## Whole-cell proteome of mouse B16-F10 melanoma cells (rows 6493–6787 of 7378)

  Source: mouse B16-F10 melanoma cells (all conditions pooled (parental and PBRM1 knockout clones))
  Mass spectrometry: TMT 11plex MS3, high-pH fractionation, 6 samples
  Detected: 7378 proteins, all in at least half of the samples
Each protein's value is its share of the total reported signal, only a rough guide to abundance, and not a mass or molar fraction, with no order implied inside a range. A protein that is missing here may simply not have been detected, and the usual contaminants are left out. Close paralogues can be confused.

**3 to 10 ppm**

  Aatk
  Acacb
  Actr6
  Adat3
  Ago3
  Alcam
  Alkbh7
  Ankrd13c
  Ankrd40
  Ankrd49
  Anks1a
  Arf2
  Arl13b
  Armc9
  Arsa
  Arvcf
  Atf7
  Atg12
  Atg16l2
  Atp11b
  Atxn7l3b
  B4galt1
  B9d1
  Bcar3
  Bcl9
  Bet1l
  Bmp1
  Bnc2
  Brca2
  Btbd10
  Ca6
  Cby1
  Ccdc92
  Cchcr1
  Ccnc
  Ccnq
  Ccpg1
  Ccser2
  Cd320
  Cd82
  Cdc37l1
  Cdk19
  Cdk20
  Cenpm
  Cenpx
  Cep112
  Cep57
  Cep78
  Cers6
  Chd5
  Chic2
  Chmp1b1
  Clcn6
  Clic5
  Clmn
  Clstn1
  Cmtr2
  Col5a1
  Comtd1
  Coprs
  Cpeb2
  Cpt1c
  Csnk1g3
  Dcbld2
  Ddhd1
  Ddx3y
  Des
  Desi1
  Dhrsx
  Dnmbp
  Dtna
  Ears2
  Ebag9
  Edem2
  Edil3
  Elmo1
  Endog
  Enkd1
  Epc1
  Ephb2
  Ephb4
  Erbb2
  Exo1
  Exoc3l4
  Exog
  Fam133b
  Fam185a
  Fam219a
  Fam219b
  Fam222b
  Fam241a
  Fam89b
  Fbxo33
  Fdx2
  Fhip1b
  Fitm2
  Fndc3c1
  Fut11
  Gask1b
  Gatc
  Gba2
  Gfer
  Ghitm
  Glcci1
  Gmeb1
  Gpatch11
  Gtf3c6
  Gypc
  Helq
  Hspa1l
  Hykk
  Ifih1
  Ift46
  Ikzf5
  Ints6l
  Itga3
  Itgb3bp
  Kbtbd8
  Kctd1
  Kctd5
  Kif3c
  Kif5a
  Kiz
  Klhl20
  Klhl25
  L3mbtl2
  Lpin2
  Lrif1
  Lsm1
  Lyn
  Map3k3
  Map4k3
  Mapkbp1
  Mbd1
  Mboat2
  Mcrip2
  Med13l
  Med31
  Mest
  Mettl17
  Mettl25
  Mettl26
  Mettl4
  Mettl8
  Mfsd8
  Mgarp
  Mgat4a
  Mib2
  Mitf
  Mllt11
  Mospd1
  Mr1
  Msantd2
  Myh10
  Mysm1
  N4bp2l2
  Nabp2
  Nfya
  Ngrn
  Nhsl3
  Nin
  Notch1
  Npr1
  Nr1h2
  Nr2c2ap
  Nus1
  Osbpl2
  Osmr
  Otud5
  P2rx4
  Pagr1a
  Pank2
  Pank3
  Panx1
  Parp4
  Pcgf1
  Pdss1
  Pdzd11
  Pex12
  Pfkfb4
  Phf19
  Phlpp1
  Pigo
  Pitpnm2
  Plekhb2
  Pop7
  Ppcdc
  Ppp1r35
  Ppp2r3c
  Prdm15
  Prdm5
  Prickle1
  Prnp
  Psen2
  Psmb10
  Pyroxd2
  Rab2b
  Rab3c
  Rabl2
  Rad54b
  Rad54l
  Rassf4
  Rcbtb2
  Rec114
  Resf1
  Rev3l
  Rflnb
  Rfx3
  Rfxap
  Rgl2
  Rhou
  Ripor1
  Rnf135
  Rnf146
  Rnf168
  Rnf7
  Rps27
  Rtkn2
  Rwdd2b
  Sav1
  Scd2
  Scnm1
  Sdccag8
  Sema4b
  Sgpp1
  Sh2b3
  Sirpa
  Siva1
  Slc25a19
  Slc25a32
  Slc29a3
  Slc30a6
  Slc30a7
  Slc35a1
  Slc37a1
  Slc39a13
  Slc6a8
  Smyd4
  Spop
  Spsb2
  St3gal5
  Stard7
  Stk26
  Swsap1
  Szt2
  Taf7
  Tango2
  Taok3
  Tcf7l2
  Tcn2
  Ten1
  Tepsin
  Tex9
  Tlcd1
  Tmem127
  Tmem161a
  Tmem186
  Tmem222
  Tmem9b
  Tmub2
  Tnks
  Top1mt
  Tprkb
  Tprn
  Tpst1
  Traf3
  Trmo
  Troap
  Tspan10
  Ttc17
  Ttc28
  Tusc3
  Txlng
  Ubtd1
  Unc5b
  Ung
  Usf2
  Usp33
  Utp14b
  Vamp2
  Vav2
  Vps54
  Vrk3
  Wdfy2
  Wdr24
  Wee1
  Wrap73
  Zbed6
  Zdhhc16
  Zdhhc20
  Zmiz2
  Znf431
  Znf518b
  Znf703
  Znf865